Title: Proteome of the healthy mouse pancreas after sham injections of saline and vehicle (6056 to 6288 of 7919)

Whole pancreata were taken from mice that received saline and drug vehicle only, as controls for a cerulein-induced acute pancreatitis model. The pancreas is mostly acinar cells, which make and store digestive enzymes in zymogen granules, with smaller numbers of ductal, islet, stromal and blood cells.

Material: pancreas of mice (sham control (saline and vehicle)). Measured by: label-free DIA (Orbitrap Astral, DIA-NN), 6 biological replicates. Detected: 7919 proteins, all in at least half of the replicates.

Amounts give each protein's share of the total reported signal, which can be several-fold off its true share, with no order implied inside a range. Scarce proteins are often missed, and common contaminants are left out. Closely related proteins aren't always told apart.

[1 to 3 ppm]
Abcg2 [Q7TMS5]; Abitram [Q80ZQ9]; Accs [A2AIG8]; Adam9 [Q61072]; Agps [Q8C0I1]; Alox5 [P48999]; Anapc1 [P53995]; Anapc4 [Q91W96]; Ankrd44 [B2RXR6]; Ankrd46 [Q8BTZ5]; Apod [P51910]; Aqp12 [Q8CHJ2]; Arhgap25 [Q8BYW1]; Arl6ip6 [Q8BH07]; Asf1a [Q9CQE6]; Atg2b [Q80XK6]; Atl1 [Q8BH66]; Atp1a3 [Q6PIC6]; Atp2b2 [Q9R0K7].
Bcl2l2 [P70345]; Bmal1 [Q9WTL8]; Btk [P35991]; Cant1 [Q8VCF1]; Casp1 [P29452]; Ccdc9b [A3KGF9]; Cep350 [E9Q309]; Ces1b [D3Z5G7]; Cfap20 [Q8BTU1]; Chuk [Q60680]; Coil [Q5SU73]; Cox11 [Q6P8I6]; Cpne2 [P59108]; Crlf3 [Q9Z2L7]; Csnk1g1 [Q8BTH8]; Ctbs [Q8R242]; Ctdnep1 [Q3TP92]; Cwc25 [Q9DBF7]; Cyp27a1 [Q9DBG1].
Cys1 [Q8R4T1]; Dclk1 [Q9JLM8]; Ddah1 [Q9CWS0]; Ddx55 [Q6ZPL9]; Dennd1a [Q8K382]; Dffa [O54786]; Dhx16 [G3X8X0]; Dhx8 [A2A4P0]; Dnajc16 [Q80TN4]; Dyrk1a [Q61214]; Eef1a2 [P62631]; Efr3b [Q6ZQ18]; Eln [P54320]; Epdr1 [Q99M71]; Eral1 [Q9CZU4]; Fam193a [Q8CGI1]; Fbxl20 [Q9CZV8]; Fkbpl [O35450]; Fmc1 [Q9CR13].
Foxred1 [Q3TQB2]; Fpgs [P48760]; Fryl [F8VQ05]; Gk5 [Q8BX05]; Gpc1 [Q9QZF2]; Hdac4 [Q6NZM9]; Idua [P48441]; Ifit3 [Q64345]; Ifitm2 [Q99J93]; Ifnar2 [O35664]; Ift22 [Q9DAI2]; Igkv4-57 [A0A0A6YYE7]; Il10rb [Q61190]; Itm2c [Q91VK4]; Kctd12b [Q8C7J6]; Kdm3b [Q6ZPY7]; Klhdc10 [Q6PAR0]; Klhl11 [Q8CE33]; Lgals8 [Q9JL15].
Map2k7 [Q8CE90]; Map3k7 [Q62073]; Mapk8 [Q91Y86]; Masp2 [Q91WP0]; Mcf2l [Q64096]; Mettl2 [Q8BMK1]; Mitd1 [Q8VDV8]; Mkrn1 [Q9QXP6]; Mlkl [Q9D2Y4]; Mrpl32 [Q9DCI9]; Mrpl34 [Q99N91]; Myo1f [P70248]; Nabp2 [Q8R2Y9]; Nectin1 [Q9JKF6]; Nek6 [Q9ES70]; Nktr [P30415]; Orc4 [O88708]; Pald1 [P70261]; Pan3 [Q640Q5].
Pard3b [Q9CSB4]; Paxbp1 [P58501]; Pdlim4 [P70271]; Pdxp [P60487]; Pex26 [Q8BGI5]; Pex7 [P97865]; Phf3 [B2RQG2]; Phip [Q8VDD9]; Pir [Q9D711]; Plcl1 [Q3USB7]; Pld1 [Q9Z280]; Polr1b [P70700]; Ppil4 [Q9CXG3]; Ppp1r18 [Q8BQ30]; Ppp2r5b [Q6PD28]; Ppp6r2 [Q8R3Q2]; Prkab1 [Q9R078]; Prpf18 [Q8BM39]; Pus7l [Q8CE46].
Uncharacterized protein C1orf50 homolog (Q5EBG8); Uncharacterized protein C6orf132 homolog (Q91Z58); R3hdm1 [E9Q9Q2]; Rab3ip [Q68EF0]; Ranbp6 [Q8BIV3]; Rbfox2 [Q8BP71]; Rbis [Q0VG62]; Rbm6 [Q3ULB0]; Rfx5 [Q9JL61]; Rgs10 [Q9CQE5]; Rnaseh2a [Q9CWY8]; Rnf5 [O35445]; Rnft1 [Q9DCN7]; Rpf1 [Q7TND5]; Rpp38 [Q80UU2]; Rspry1 [Q8BVR6]; Scn7a [B1AYL1]; Sde2 [Q8K1J5]; Serpinb8 [O08800].
Sfswap [Q3USH5]; Slc11a2 [P49282]; Slc12a7 [Q9WVL3]; Slc25a32 [Q8BMG8]; Slc35e1 [Q8CD26]; Smarcad1 [Q04692]; Snx8 [Q8CFD4]; Specc1 [Q5SXY1]; Spns1 [Q8R0G7]; Stard3nl [Q9DCI3]; Stk11 [Q9WTK7]; Synpo [Q8CC35]; Tent4b [Q68ED3]; Tgfbr3 [O88393]; Tmc5 [Q32NZ6]; Tmem104 [Q3TB48]; Tp53bp2 [Q8CG79]; Trpm4 [Q7TN37]; Tspan9 [Q8BJU2].
Ttpal [Q9D3D0]; Txlng [Q8BHN1]; Txndc15 [Q6P6J9]; Tyw1 [Q8BJM7]; Uevld [Q3U1V6]; Usp6nl [Q80XC3]; Vat1l [Q80TB8]; Vps37a [Q8CHS8]; Wipi1 [Q8R3E3]; Znf24 [Q91VN1]; Znf512 [Q69Z99]; Zscan26 [Q5RJ54].

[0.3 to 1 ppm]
2310061I04Rik [B8JJ69]; Ago1 [Q8CJG1]; Alg13 [Q9D8C3]; Als2cl [Q60I26]; Ampd3 [O08739]; Ankrd52 [Q8BTI7]; Arhgef37 [A1IGU4]; Arl14ep [Q8BIX3]; Basp1 [Q91XV3]; Bod1l [E9Q6J5]; Bptf [A2A654]; C9orf72 [Q6DFW0]; Chd2 [E9PZM4]; Cyth4 [Q80YW0]; Dctpp1 [Q9QY93].
Dhrs13 [Q5SS80]; Dhx57 [Q6P5D3]; Dpcd [Q8BPA8]; Dusp22 [Q99N11]; Elovl5 [Q8BHI7]; Fam151b [D3YUE4]; Fcf1 [Q9CTH6]; Fcn1 [O70165]; Gpsm1 [Q6IR34]; Gpx8 [Q9D7B7]; H2-T23 [P06339]; Hbq1b [Q3U0A6]; Ighv6-3 [A0A075B5T2]; Ino80 [Q6ZPV2]; Ip6k1 [Q6PD10].
Jmjd8 [Q3TA59]; Kiaa1671 [Q8BRV5]; Kif1c [O35071]; Lpin1 [Q91ZP3]; Lrrc8a [Q80WG5]; Lrsam1 [Q80ZI6]; Med8 [Q9D7W5]; Nab2 [Q61127]; Ncf4 [P97369]; Nenf [Q9CQ45]; Nsmce3 [Q9CPR8]; Pank2 [Q7M753]; Pcif1 [P59114]; Phc2 [Q9QWH1]; Pigu [Q8K358].
Pik3ca [P42337]; Pitpnc1 [Q8K4R4]; Pmvk [Q9D1G2]; Pnma8b [G3X9N3]; Prmt9 [Q3U3W5]; Prorp [Q8JZY4]; Psmg3 [Q9CZH3]; Rpap1 [Q80TE0]; Rxrb [P28704]; Sdhaf3 [Q8BQU3]; Secisbp2l [Q6A098]; Sh3bp4 [Q921I6]; Slc1a3 [P56564]; Smn1 [P97801]; Sowahc [Q8C0J6].
Stard3 [Q61542]; Suco [Q8C341]; Tasor [Q69ZR9]; Tefm [Q5SSK3]; Tmem201 [A2A8U2]; Uhrf2 [Q7TMI3]; Unc93b1 [Q8VCW4]; Wdr41 [Q3UDP0]; Zc3hc1 [Q80YV2].